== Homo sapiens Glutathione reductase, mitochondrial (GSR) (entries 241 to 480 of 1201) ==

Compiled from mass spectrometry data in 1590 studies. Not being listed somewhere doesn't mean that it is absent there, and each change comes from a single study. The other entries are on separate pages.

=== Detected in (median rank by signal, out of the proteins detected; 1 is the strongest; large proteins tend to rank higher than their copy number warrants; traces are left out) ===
* Huh7 cells (Homo sapiens with Severe acute respiratory syndrome coronavirus 2) [rank 630 of 5900 (2 studies, 610 to 650)]
* left atrium [rank 600 of 5300 (1 study)]
* LUHMES cells [rank 560 of 4700 (2 studies, 520 to 620)]
* GP2d cells [rank 650 of 6200 (1 study)]
* T cells [rank 510 of 3700 (7 studies, 340 to 1000)]
* RMG-1 cells [rank 420 of 2500 (1 study)]
* Flp-In T-REx 293 cells [rank 760 of 8300 (1 study)]
* interventricular septum [rank 620 of 5400 (1 study)]
* HCA2 fibroblasts [rank 370 of 2000 (1 study)]
* SCC13 cells [rank 560 of 4400 (1 study)]
* SK-N-BE(2) cells (Homo sapiens with Human alphaherpesvirus 3) [rank 630 of 5600 (1 study)]
* vertebra bone marrow [rank 620 of 5400 (1 study)]
* cerebral cortex [rank 620 of 5500 (5 studies, 520 to 840)]
* colon cancer cells [rank 660 of 6100 (1 study)]
* H1299 cells [rank 720 of 7300 (3 studies, 600 to 870)]
* CD4+ T cells [rank 610 of 5200 (4 studies, 240 to 1700)]
* OE33 cells [rank 570 of 4600 (2 studies, 360 to 790)]
* SEM cells [rank 770 of 8100 (1 study)]
* primary hepatocytes [rank 600 of 4900 (3 studies, 560 to 1000)]
* CHME3 cells [rank 530 of 3800 (1 study)]
* MFM223 and MDA-MB-231 cells [rank 720 of 6900 (1 study)]
* ME-1 cells [rank 650 of 5800 (1 study)]
* transplanted colon organoids [rank 590 of 4700 (1 study)]
* temporal artery [rank 560 of 4200 (1 study)]
* drain fluid [rank 330 of 1500 (1 study)]
* induced regulatory T cells [rank 510 of 3500 (1 study)]
* pancreas [rank 440 of 2600 (7 studies, 62 to 1400)]
* NIH:OVCAR-3 cells [rank 610 of 4900 (1 study)]
* SKM-1 cells [rank 670 of 6000 (1 study)]
* RCC4 cells [rank 690 of 6300 (1 study)]
* trophectoderm stem cells [rank 480 of 3000 (1 study)]
* NCI-H660 cells [rank 860 of 9500 (1 study)]
* cerebellar cortex [rank 340 of 1500 (1 study)]
* OVSAHO cells [rank 620 of 5000 (1 study)]
* right ventricle myocardium [rank 450 of 2600 (1 study)]
* CD34+ hematopoietic stem/progenitor cells [rank 740 of 7000 (1 study)]
* NB1 cells [rank 800 of 8300 (2 studies, 600 to 1000)]
* dental pulp stem cells [rank 580 of 4400 (1 study)]
* seminal vesicle [rank 380 of 1800 (1 study)]
* limbal epithelial stem cells [rank 560 of 4100 (1 study)]
* intermediate monocytes [rank 570 of 4100 (1 study)]
* BT-474 cells [rank 680 of 5800 (4 studies, 200 to 730)]
* 293T cells (Homo sapiens with Severe acute respiratory syndrome coronavirus 2) [rank 770 of 7600 (1 study)]
* left ventricle [rank 630 of 5000 (5 studies, 480 to 680)]
* Caco-2 cells (Homo sapiens with Severe acute respiratory syndrome coronavirus 2) [rank 630 of 5100 (4 studies, 550 to 660)]
* cancer-associated fibroblasts [rank 730 of 6700 (2 studies, 420 to 1000)]
* bone marrow reticulocytes [rank 370 of 1700 (1 study)]
* pancreatic duct-like organoids [rank 640 of 5200 (2 studies, 630 to 660)]
* MOLM-13 cells [rank 620 of 4800 (4 studies, 200 to 770)]
* thyroid gland [rank 560 of 4000 (3 studies, 550 to 660)]
* bronchial epithelial cells [rank 610 of 4600 (2 studies, 270 to 950)]
* bladder cancer cell lines [rank 630 of 4900 (1 study)]
* CHLA-266 cells [rank 470 of 2700 (1 study)]
* ascending colon [rank 430 of 2300 (1 study)]
* UT-7 cells [rank 690 of 5900 (1 study)]
* PSN1 cells [rank 860 of 8900 (1 study)]
* colon goblet cells [rank 750 of 6800 (1 study)]
* seminal plasma [rank 250 of 780 (1 study)]
* SW620 cells [rank 640 of 5000 (6 studies, 620 to 920)]
* prefrontal cortex [rank 650 of 5100 (2 studies, 440 to 860)]
* cultured breast cell line [rank 760 of 6900 (1 study)]
* myotubes [rank 540 of 3500 (2 studies, 200 to 870)]
* monocytes [rank 490 of 2900 (4 studies, 390 to 650)]
* frontal cortex [rank 540 of 3500 (6 studies, 440 to 1300)]
* DLD-1 cells [rank 590 of 4200 (8 studies, middle half 500 to 690)]
* brown adipocytes [rank 500 of 3100 (1 study)]
* stem cell-derived cerebral organoids [rank 680 of 5600 (1 study)]
* leukocytes [rank 270 of 880 (1 study)]
* liver endothelial cells [rank 840 of 8400 (1 study)]
* olfactory bulb [rank 510 of 3000 (2 studies, 480 to 540)]
* HBEC3-KT cells [rank 620 of 4600 (1 study)]
* sweat [rank 280 of 920 (2 studies, 270 to 290)]
* synovial fibroblasts [rank 710 of 6000 (1 study)]
* premotor cortex [rank 560 of 3700 (1 study)]
* EGI-1 cells [rank 710 of 5800 (1 study)]
* small intestine epithelium [rank 280 of 890 (1 study)]
* HCC827 cells [rank 620 of 4500 (2 studies, 470 to 780)]
* metastatic pancreatic ductal adenocarcinoma tumor [rank 780 of 7000 (1 study)]
* MCF7 and T47D cells [rank 810 of 7400 (1 study)]
* Caco-2 cells [rank 630 of 4500 (7 studies, 440 to 1800)]
* brain endothelial cells [rank 860 of 8500 (1 study)]
* blood [rank 290 of 950 (3 studies, 250 to 740)]
* RKO cells [rank 680 of 5200 (9 studies, middle half 500 to 780)]
* lung endothelial cells [rank 870 of 8500 (1 study)]
* ovarian tumor [rank 810 of 7300 (3 studies, 220 to 930)]
* leukemic stem/progenitor cells [rank 840 of 7800 (1 study)]
* endometrium [rank 600 of 4000 (1 study)]
* neuroepithelial stem cells [rank 540 of 3200 (1 study)]
* pancreatic stellate cells [rank 490 of 2600 (2 studies, 420 to 560)]
* exocrine pancreas [rank 720 of 5800 (2 studies, 460 to 980)]
* A431 cells [rank 740 of 6200 (4 studies, 660 to 1600)]
* osteoblasts [rank 800 of 7100 (1 study)]
* PNT1A cells [rank 690 of 5300 (1 study)]
* acute myeloid leukemia cells [rank 620 of 4300 (1 study)]
* cardiac endothelial cells [rank 880 of 8400 (1 study)]
* peripheral blood AML blasts [rank 710 of 5500 (1 study)]
* hippocampus [rank 620 of 4100 (4 studies, 510 to 1000)]
* neuroblastoma cells [rank 590 of 3800 (1 study)]
* kidney endothelial cells [rank 880 of 8500 (1 study)]
* BEAS-2B cells [rank 690 of 5100 (2 studies, 520 to 860)]
* ACHN cells [rank 560 of 3400 (1 study)]
* neural stem cells [rank 880 of 8400 (2 studies, 580 to 1200)]
* SK-MEL-2 cells [rank 780 of 6600 (1 study)]
* SIG-M5 cells [rank 740 of 5800 (1 study)]
* aortic endothelial cells [rank 760 of 6100 (2 studies, 640 to 870)]
* KARPAS-45 cells [rank 560 of 3400 (1 study)]
* vagina (microbial community with Homo sapiens) [rank 220 of 520 (1 study)]
* melanoma [rank 830 of 7300 (3 studies, 430 to 930)]
* THP-1 macrophages [rank 550 of 3200 (11 studies, middle half 370 to 590)]
* SK-N-SH cells (Homo sapiens with Severe acute respiratory syndrome coronavirus 2) [rank 660 of 4600 (1 study)]
* colorectal cancer organoids [rank 660 of 4600 (4 studies, 270 to 1300)]
* OCI-AML5 cells [rank 750 of 5900 (1 study)]
* adrenal gland [rank 780 of 6300 (3 studies, 620 to 1200)]
* ovary [rank 590 of 3600 (2 studies, 550 to 640)]
* colon [rank 650 of 4300 (9 studies, middle half 490 to 740)]
* MOLT-4 cells [rank 740 of 5600 (2 studies, 410 to 1100)]
* BT-20 cells [rank 770 of 6000 (2 studies, 760 to 780)]
* KBM-7 cells [rank 860 of 7500 (1 study)]
* colon submucosa/wall [rank 550 of 3000 (1 study)]
* cortical organoids [rank 700 of 4800 (5 studies, 220 to 850)]
* PLB-985 cells [rank 770 of 5900 (1 study)]
* OCI-AML3 cells [rank 660 of 4300 (3 studies, 610 to 1200)]
* craniopharyngioma [rank 600 of 3600 (1 study)]
* terminal ileum [rank 390 of 1500 (1 study)]
* tumor pericytes [rank 750 of 5600 (1 study)]
* HT-29 cells [rank 850 of 7100 (6 studies, 420 to 2000)]
* U937 cells [rank 740 of 5400 (6 studies, 530 to 1000)]
* HEK293 cells [rank 770 of 5700 (50 studies, middle half 570 to 1100)]
* mammary epithelial and breast cancer cell lines [rank 660 of 4300 (1 study)]
* LGG275 astrocytoma cells [rank 740 of 5300 (1 study)]
* bone marrow leukemic blasts [rank 470 of 2200 (1 study)]
* NT2 cells [rank 790 of 6100 (2 studies, 770 to 820)]
* gastric tumor stroma [rank 400 of 1500 (1 study)]
* follicular fluid [rank 320 of 980 (1 study)]
* vertebra [rank 770 of 5700 (1 study)]
* U-87 MG cells [rank 870 of 7400 (3 studies, 760 to 1700)]
* endothelial cells [rank 670 of 4300 (1 study)]
* HAP1 cells [rank 850 of 7000 (12 studies, middle half 680 to 930)]
* bile [rank 460 of 2000 (2 studies, 340 to 580)]
* VCaP cells [rank 810 of 6300 (2 studies, 740 to 880)]
* iris [rank 540 of 2800 (1 study)]
* T-ALL cells [rank 890 of 7500 (1 study)]
* pancreatic ductal adenocarcinoma xenograft (Homo sapiens with Mus musculus) [rank 540 of 2800 (1 study)]
* bone marrow [rank 640 of 3800 (2 studies, 610 to 660)]
* peripheral blood leukocytes [rank 660 of 4100 (1 study)]
* colorectal tumor [rank 650 of 4000 (5 studies, 290 to 790)]
* lung microvascular endothelial cells [rank 700 of 4600 (1 study)]
* SK-OV-3 cells [rank 600 of 3400 (6 studies, 350 to 910)]
* Patu-T cells [rank 540 of 2800 (1 study)]
* cultured cancer cells [rank 940 of 8300 (1 study)]
* blood outgrowth endothelial cells [rank 950 of 8300 (1 study)]
* hepatocyte-like cells [rank 590 of 3300 (1 study)]
* HPNE cells [rank 730 of 4900 (1 study)]
* breast tumor [rank 650 of 3900 (6 studies, 440 to 1300)]
* cartilage chondrocytes [rank 580 of 3100 (1 study)]
* UPMM2 cells [rank 570 of 3000 (1 study)]
* H1792 cells [rank 560 of 2900 (1 study)]
* hepatocyte spheroids [rank 590 of 3200 (3 studies, 500 to 590)]
* U251 cells [rank 770 of 5400 (3 studies, 750 to 850)]
* OECM-1 cells [rank 860 of 6700 (1 study)]
* lung [rank 610 of 3400 (9 studies, middle half 400 to 660)]
* THP-1 cells (Homo sapiens with Semliki Forest virus) [rank 740 of 4900 (1 study)]
* glomeruli [rank 420 of 1600 (3 studies, 390 to 820)]
* liver [rank 720 of 4700 (21 studies, middle half 590 to 790)]
* monocytes (Homo sapiens with Zika virus) [rank 560 of 2800 (1 study)]
* MDA-MB-468 cells [rank 790 of 5600 (5 studies, 530 to 1400)]
* HUVEC [rank 840 of 6300 (6 studies, 680 to 1600)]
* surgical drain fluid [rank 440 of 1700 (1 study)]
* Ramos cells [rank 720 of 4500 (5 studies, 560 to 2000)]
* trophoblast stem cells [rank 780 of 5200 (2 studies, 490 to 1100)]
* vertebral bone marrow [rank 300 of 760 (1 study)]
* UPMM3 cells [rank 610 of 3200 (1 study)]
* cerebellum [rank 660 of 3700 (5 studies, 300 to 1000)]
* Panc 10.05 cells [rank 800 of 5500 (1 study)]
* bone marrow plasma cells [rank 760 of 4900 (2 studies, 620 to 910)]
* kidney tubular epithelial cells [rank 1000 of 9200 (1 study)]
* OVCAR-3 cells [rank 930 of 7300 (3 studies, 750 to 1200)]
* placental villi (Homo sapiens with Zika virus) [rank 620 of 3200 (1 study)]
* endothelial colony forming cells [rank 1000 of 8300 (1 study)]
* semen [rank 390 of 1300 (2 studies, 320 to 460)]
* HK-2 cells [rank 750 of 4600 (2 studies, 350 to 1200)]
* honeycomb cyst airway [rank 660 of 3500 (1 study)]
* liver sinusoidal endothelial cells [rank 910 of 6800 (1 study)]
* EOL-1 cells [rank 840 of 5900 (1 study)]
* MRC-5 cells (Homo sapiens with Simian adenovirus Y25 with Severe acute respiratory syndrome coronavirus 2) [rank 850 of 5900 (1 study)]
* MCF-7 cells [rank 730 of 4400 (34 studies, middle half 530 to 930)]
* CFPAC-1 cells [rank 520 of 2200 (2 studies, 460 to 570)]
* osteosarcoma cells [rank 930 of 7100 (1 study)]
* A431/CCKBR cells [rank 660 of 3500 (1 study)]
* P12-ICHIKAWA cells [rank 640 of 3300 (1 study)]
* blood platelets [rank 490 of 1900 (3 studies, 480 to 1000)]
* perirhinal cortex [rank 780 of 4900 (1 study)]
* PC-3 and PC-3M cells [rank 570 of 2600 (1 study)]
* exocrine pancreas parenchyma [rank 550 of 2500 (1 study)]
* hematopoietic stem cells [rank 660 of 3500 (1 study)]
* SW480 cells [rank 910 of 6500 (9 studies, middle half 730 to 980)]
* SD-1 cells [rank 860 of 5700 (1 study)]
* liver spheroids [rank 690 of 3700 (2 studies, 380 to 1000)]
* lentoid bodies [rank 1100 of 8700 (1 study)]
* BE(2)-C cells [rank 840 of 5400 (2 studies, 730 to 960)]
* JeKo-1 cells [rank 850 of 5500 (1 study)]
* H4 neuroglioma cells [rank 670 of 3500 (1 study)]
* Merkel cell carcinoma xenograft tumor (Homo sapiens with Mus musculus) [rank 1200 of 11000 (1 study)]
* EA.hy926 cells [rank 1000 of 7900 (2 studies, 890 to 1200)]
* hepatocytes [rank 690 of 3500 (7 studies, 610 to 1200)]
* HSB-2 cells [rank 670 of 3300 (1 study)]
* midbrain organoids [rank 770 of 4400 (2 studies, 350 to 1200)]
* glioblastoma [rank 700 of 3600 (7 studies, 410 to 1900)]
* 143B cells [rank 780 of 4500 (1 study)]
* cholangiocytes [rank 1000 of 7500 (1 study)]
* Ewing sarcoma cells [rank 1000 of 7300 (1 study)]
* coronary artery endothelial cells [rank 730 of 3900 (4 studies, 360 to 810)]
* NALM-6 cells [rank 1100 of 8100 (1 study)]
* iPSC-derived midbrain progenitor cells [rank 960 of 6700 (1 study)]
* SaOS-2 cells [rank 860 of 5400 (2 studies, 610 to 1100)]
* high-grade glioma [rank 800 of 4600 (1 study)]
* induced neurons [rank 910 of 5900 (5 studies, 880 to 1200)]
* NB4 cells [rank 830 of 4900 (2 studies, 440 to 1200)]
* PC-3 cells [rank 900 of 5800 (10 studies, middle half 740 to 980)]
* cardiac organoids [rank 860 of 5200 (2 studies, 670 to 1100)]
* gingival crevicular fluid (Homo sapiens with microbial community) [rank 590 of 2500 (1 study)]
* MDA-MB-415 cells [rank 760 of 4000 (1 study)]
* RD cells (Homo sapiens with Enterovirus A71) [rank 610 of 2600 (1 study)]
* myoblasts [rank 620 of 2700 (2 studies, 270 to 960)]
* kidney cortex [rank 670 of 3100 (3 studies, 210 to 750)]
* A1847 cells [rank 800 of 4400 (1 study)]
* brain [rank 830 of 4700 (5 studies, 620 to 1200)]
* HPAC cells [rank 590 of 2400 (3 studies, 550 to 740)]
* SeAx cells [rank 710 of 3500 (1 study)]
* tumor interstitial fluid [rank 570 of 2200 (1 study)]
* placental villi [rank 690 of 3200 (1 study)]
* HEL92.1.7 cells [rank 930 of 5800 (1 study)]
* muscle-tendon tissue [rank 670 of 3000 (1 study)]
* gingival fibroblasts (Homo sapiens with Human alphaherpesvirus 1) [rank 880 of 5200 (1 study)]
* PEO1 cells [rank 970 of 6300 (1 study)]
* jejunal enteroids [rank 1000 of 6700 (1 study)]
* mobilized peripheral blood CD34+ cells [rank 1100 of 8300 (1 study)]
* THP-1 cells [rank 820 of 4400 (17 studies, middle half 660 to 1100)]
* MM.1S cells [rank 920 of 5600 (8 studies, middle half 540 to 1100)]
* SNU-387 cells [rank 980 of 6300 (2 studies, 940 to 1000)]